== Macaca fascicularis RPS3A (Small ribosomal subunit protein eS1) [Q4R4Z6] ==

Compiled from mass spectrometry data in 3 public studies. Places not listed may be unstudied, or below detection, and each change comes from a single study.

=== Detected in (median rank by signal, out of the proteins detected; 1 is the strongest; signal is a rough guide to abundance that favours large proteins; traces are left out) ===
- liver — no. 450 of 4300 (1 study)
- cerebral cortex — no. 630 of 5300 (1 study)
- spinal cord — no. 850 of 5200 (1 study)

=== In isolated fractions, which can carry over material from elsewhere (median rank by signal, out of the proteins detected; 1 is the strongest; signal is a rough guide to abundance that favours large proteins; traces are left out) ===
- cerebral cortex, synaptosomes — no. 2000 of 7900 (1 study)